== Targeted polar metabolites in BMP2-treated mouse articular chondrocytes (HILIC Orbitrap, negative mode) ==

Primary articular chondrocytes from femoral heads of 3-week-old C57BL/6J mice were cultured and exposed to BMP2. The study uses BMP2 and TGF-β1 treatment to mimic the imbalanced TGF-β/BMP signalling that it links to osteoarthritis. Cell extracts were profiled for a small set of amino acids, TCA-cycle intermediates and nucleotide cofactors.

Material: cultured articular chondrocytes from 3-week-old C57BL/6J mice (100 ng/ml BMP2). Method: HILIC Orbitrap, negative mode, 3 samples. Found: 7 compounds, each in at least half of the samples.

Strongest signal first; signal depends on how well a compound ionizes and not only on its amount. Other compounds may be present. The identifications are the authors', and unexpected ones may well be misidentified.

1. Glutamic acid
2. NAD+
3. Aspartic acid
4. ATP
5. NADH
6. Fumaric acid
7. NADP+

Glutamate leads, and NAD+ gives a strong signal, well above NADH. Fumarate and NADP+ are the faintest compounds measured. Because ionization varies between compounds, this ordering only approximates relative abundance.